== folD, Bifunctional protein FolD, Zymomonas mobilis ==

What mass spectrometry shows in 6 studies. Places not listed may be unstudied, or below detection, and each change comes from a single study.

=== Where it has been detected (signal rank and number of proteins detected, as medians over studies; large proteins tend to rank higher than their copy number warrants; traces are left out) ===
cultured cells  rank 260 of 1500 (6 studies, 110 to 330)

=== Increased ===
Zymomonas mobilis ZM4 cells grown in minimal medium with glucose vs Zymomonas mobilis ZM4 cells grown in rich medium with glucose; minimal vs rich medium, anaerobic, growth phase: 2× (n=3)
Zymomonas mobilis ZM4 cells grown in minimal medium with glucose vs Zymomonas mobilis ZM4 cells grown in rich medium with glucose; minimal vs rich medium, anaerobic, stationary phase: 1.8× (n=3)
Zymomonas mobilis ZM4 cultures grown anaerobically; 100% hydrolysate vs minimal medium: 1.7× (n=3)

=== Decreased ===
cell pellets of Zymomonas mobilis ZM4 expressing Caulobacter crescentus glycosyl hydrolase GH3; cellobiose-adapted growth vs glucose growth: 8.3× (n=3)
extracellular fraction (culture supernatant) of Zymomonas mobilis ZM4 expressing Caulobacter crescentus glycosyl hydrolase GH3; cellobiose-adapted growth vs glucose growth: 6.4× (n=3)
Zymomonas mobilis ZM4 cells grown in rich medium with glucose; aerobic vs anaerobic growth, rich medium, stationary phase: 1.5× (n=3)
Zymomonas mobilis ZM4 cultures grown anaerobically; 0.3 M ethanol vs untreated minimal medium: 1.7× (n=3)